PfATP4 inhibitor MMV000073 versus vehicle in Plasmodium falciparum-infected red blood cells

Red blood cells infected with trophozoite-stage Plasmodium falciparum 3D7 were exposed for 5 h to 1 µM MMV000073 or to DMSO before pellet extracts were run by HILIC LC-MS. MMV000073 inhibits PfATP4, a sodium-extruding P-type ATPase in the parasite plasma membrane; blocking it lets sodium build up inside the parasite and disturbs its ion and volume balance.

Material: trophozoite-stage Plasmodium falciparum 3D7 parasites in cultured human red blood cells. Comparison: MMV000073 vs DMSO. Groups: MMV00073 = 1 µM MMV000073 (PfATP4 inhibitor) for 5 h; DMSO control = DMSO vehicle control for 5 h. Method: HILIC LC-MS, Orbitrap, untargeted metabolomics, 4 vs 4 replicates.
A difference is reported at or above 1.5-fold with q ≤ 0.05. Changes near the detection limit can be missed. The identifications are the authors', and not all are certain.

Of 448 compounds compared, 8 were higher and 28 lower in “MMV00073” than in “DMSO control”.

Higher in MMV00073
* Dihydroxyacetone phosphate [4.4×]
* PC 36:3 [1.9×]
* gamma-Glutamylcysteine [1.9×]
* Arg-Phe-Phe-Arg [1.8×]
* Glycerol 3-phosphate [1.8×]
* LPS 18:1 [1.6×]
* Cytidine [1.5×]
* Phosphoenolpyruvic acid [1.5×]

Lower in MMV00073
* Ala-Pro [17×]
* Aspartylproline [14×]
* Threonyl-Proline [8.7×]
* Pipecolic acid [4.9×]
* Dihydrothymidine [4.7×]
* S-Methyl-5-thio-D-ribose 1-phosphate [4.1×]
* 1,2-Dihydroxy-5-(methylthio)pent-1-en-3-one [2.7×]
* Sedoheptulose 7-phosphate [2.7×]
* beta-Aspartylglutamic acid [2.5×]
* N-Succinylglutamic acid [2.4×]
* 4'-Phosphopantothenic acid [2.1×]
* Acetyl phosphate [1.8×]
* Asp-Thr-Cys-Cys [1.7×]
* Glu-Thr [1.6×]
* Asp-Val-Pro-Ser [1.6×]
* S-Adenosylhomocysteine [1.6×]
* Dihydroorotic acid [1.6×]
* Phosphoethanolamine [1.6×]
* O-Acetylhomoserine [1.6×]
* 2-Oxoglutaric acid [1.5×]
* Phosphocholine [1.5×]

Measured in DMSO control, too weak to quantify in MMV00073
* Ala-Glu-Glu-His [4/4 replicates]
* Ala-Lys-Lys-Asp [4/4 replicates]
* Asn-Gly-Pro-Pro [4/4 replicates]
* Asn-Leu-Pro-Pro [4/4 replicates]
* Lys-Pro [4/4 replicates]
* Glu-Glu-Pro [4/4 replicates]
* Ala-Gly-Ser [4/4 replicates]

Short proline-containing peptides such as Ala-Pro, Asp-Pro and Thr-Pro, probably products of haemoglobin digestion, drop most strongly, suggesting reduced haemoglobin catabolism. Dihydroxyacetone phosphate and glycerol 3-phosphate rise. Peptide identities are assigned from accurate mass and are tentative.